== Rattus norvegicus Hspb1 (Heat shock protein beta-1) [P42930] ==

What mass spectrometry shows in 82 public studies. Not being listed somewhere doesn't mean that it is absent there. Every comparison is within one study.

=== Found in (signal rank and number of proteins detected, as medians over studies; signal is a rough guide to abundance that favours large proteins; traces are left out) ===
- cardiomyocytes: rank 30 of 3500 (4 studies, 16 to 360)
- cultured neuronal cells: rank 86 of 6300 (1 study)
- lung: rank 94 of 5100 (3 studies, 87 to 110)
- cardiac fibroblasts: rank 76 of 2800 (1 study)
- bone marrow mesenchymal stromal cells: rank 130 of 7300 (1 study)
- skeletal muscle: rank 86 of 2600 (2 studies, 79 to 92)
- right atrium: rank 160 of 5700 (1 study)
- left atrium: rank 160 of 5600 (1 study)
- PC12 cells: rank 140 of 3600 (3 studies, 19 to 530)
- heart ventricle: rank 110 of 2100 (1 study)
- primitive heart tube: rank 210 of 7100 (1 study)
- trigeminal ganglion: rank 170 of 4800 (1 study)
- muscle: rank 98 of 1400 (1 study)
- plantaris muscle: rank 88 of 1100 (1 study)
- atrial cardiomyocytes: rank 180 of 4400 (1 study)
- left ventricle: rank 240 of 5400 (1 study)
- colon: rank 140 of 1800 (1 study)
- spinal cord: rank 260 of 5500 (4 studies, 180 to 710)
- right ventricle: rank 200 of 3200 (2 studies, 160 to 250)
- heart left ventricle: rank 210 of 3000 (6 studies, 81 to 380)
- cerebrospinal fluid: rank 120 of 990 (1 study)
- tibialis anterior muscle: rank 100 of 640 (1 study)
- heart: rank 210 of 2100 (13 studies, middle half 200 to 260)
- cochlea: rank 210 of 2000 (1 study)
- saliva: rank 110 of 360 (1 study)
- prostate: rank 420 of 3900 (1 study)
- cardiomyocyte-neuron co-culture: rank 340 of 2500 (1 study)
- bronchoalveolar lavage fluid: rank 150 of 470 (1 study)
- glomerulus: rank 550 of 6200 (1 study)
- gastrocnemius muscle: rank 150 of 400 (1 study)
- astrocytes: rank 470 of 3700 (1 study)
- spleen: rank 540 of 2600 (1 study)
- Sertoli cells: rank 720 of 4400 (1 study)
- kidney tubules: rank 990 of 5900 (1 study)
- submandibular gland: rank 880 of 4700 (1 study)
- kidney: rank 1200 of 4000 (6 studies, 1000 to 1700)
- ovary: rank 1000 of 2400 (1 study)
- neurointermediate lobe of pituitary: rank 1800 of 7400 (2 studies, 1500 to 2200)
- heart primordium: rank 1900 of 7200 (1 study)
- ependymal cells: rank 780 of 1100 (1 study)
- cerebral cortex: rank 1500 of 3900 (1 study)
- spinal dorsal horn: rank 1000 of 1700 (1 study)
- oligodendrocyte precursor cells: rank 1800 of 3400 (1 study)
- testis: rank 1800 of 2900 (3 studies, 1500 to 2600)
- hippocampus: rank 3000 of 6800 (4 studies, 2400 to 4400)
- lateral septum: rank 2200 of 3800 (1 study)
- cerebellum molecular layer: rank 2800 of 5100 (1 study)
- cerebellar white matter: rank 2900 of 4900 (1 study)
- frontal cortex: rank 3700 of 5800 (2 studies, 3000 to 4400)

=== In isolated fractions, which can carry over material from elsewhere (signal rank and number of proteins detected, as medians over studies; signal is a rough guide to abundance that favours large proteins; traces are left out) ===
- PC12 cells, culture medium: rank 130 of 1200 (1 study)
- cultured neuronal cells, culture medium: rank 210 of 2900 (1 study)
- L6 myoblasts, membranes: rank 390 of 6200 (1 study)
- spleen, extracellular matrix extract: rank 130 of 480 (1 study)
- cardiomyocytes, membranes and myofilaments: rank 420 of 1500 (1 study)
- right ventricle, mitochondria: rank 560 of 2500 (1 study)

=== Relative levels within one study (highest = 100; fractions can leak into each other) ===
- skeletal muscle 100, lung 46, heart 45, spleen 8, down to brain 1
- skeletal muscle 100, lung 36, kidney 3, testis 1
- tumor cell spheroids 100, angiotumoroids 21, microvascular fragment spheroids 15

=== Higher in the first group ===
- MCAO with 1 day reperfusion vs sham — right cerebral cortex of adult rats — 2.2× (n=4)
- MCAO with 7 days reperfusion vs sham — right cerebral cortex of adult rats — 6× (n=4)
- MCAO with 14 days reperfusion vs sham — right cerebral cortex of adult rats — 3.8× (n=4)
- myocardial infarction vs sham operation, 15 days after operation — heart tissue of rats — 1.6× (n=3)
- supravalvar aortic stenosis vs sham control, both sedentary — left ventricle myocardium of adult Wistar rats — 1.6× (n=10)
- NHE6 knockout vs wild type — hippocampus of young (1.5-month-old) male rats — 6.5× (n=7)
- NHE6 knockout vs wild type — hippocampus of 8.5-month-old male rats — 6.3× (n=7)
- 1 day of differentiation vs undifferentiated myoblasts — membrane-enriched fraction of rat L6 myoblast cell line differentiated into myotubes — 1.4× (n=3)
- 3 days of differentiation vs undifferentiated myoblasts — membrane-enriched fraction of rat L6 myoblast cell line differentiated into myotubes — 1.7× (n=3)
- 7-day myotubes vs undifferentiated myoblasts — membrane-enriched fraction of rat L6 myoblast cell line differentiated into myotubes — 1.8× (n=3)
- VAMP7 knockout vs wild type — secreted proteins in the culture medium of rat PC12 cells — 3× (n=3)
- ATG5 knockout vs wild type — rat PC12 cells (total cell lysate) — 1.6× (n=3)
- infraorbital nerve chronic constriction injury (day 7) vs sham — trigeminal ganglia of adult male Sprague-Dawley rats — 2.2× (n=3)

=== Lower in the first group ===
- angiotumoroid (tumor cells plus microvascular fragments) vs tumor cell spheroid — angiotumoroids of primary rat breast tumor cells co-cultured with adipose-derived microvascular fragments in low-attachment culture vs spheroids of primary rat breast tumor cells grown in low-attachment culture — 4.7× (n=4)
- spontaneously hypertensive vs Wistar Kyoto rats, both 40 weeks old — frontal cortex of 40-week-old rats — 1.7× (n=4)
- anti-HMGB1 antibody vs control IgG, intravitreal injection — retina of Sprague Dawley rats with episcleral vein occlusion-induced elevated intraocular pressure — quantified only in control IgG (n=5)

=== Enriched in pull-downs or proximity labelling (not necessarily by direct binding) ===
- PDE2A2-mCherry pull-down vs mCherry alone — RFP-Trap pull-downs from neonatal rat ventricular myocytes — 2× (n=3)

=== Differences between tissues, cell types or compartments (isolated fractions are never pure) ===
- cardiac fibroblasts vs cardiomyocytes — Rattus norvegicus — 1.8× lower (n=3)
- defect callus with scaffold vs contralateral bone, diabetic rats, 21 days — femoral bone tissue of rats — 1.8× higher (n=4)
- kidney vs lung — Rattus norvegicus — 15× lower (n=8, technical repeats)
- tubules vs glomeruli, after ex vivo perifusion — Rattus norvegicus — 2.3× lower (n=3)
- lung vs kidney — Rattus norvegicus — 11× higher (n=4)
- skeletal muscle vs liver, both fresh frozen — Rattus norvegicus — 160× higher (n=4)
- skeletal muscle vs heart — Rattus norvegicus — 2.6× higher (n=8, technical repeats)
- leg muscle vs kidney — Rattus norvegicus — 35× higher (n=4)
- testis vs kidney — Rattus norvegicus — 2.8× lower (n=4)

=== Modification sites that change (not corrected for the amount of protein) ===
- S200 phosphorylation (P42930): hyperosmotic stress vs untreated — differentiated rat L6 myotubes — 2× higher (n=3)
- S86 phosphorylation (P42930): aripiprazole vs untreated — differentiated rat L6 myotubes — 1.8× higher (n=4)
- S90 phosphorylation (P42930): hyperosmotic stress vs untreated — differentiated rat L6 myotubes — 2.4× higher (n=3)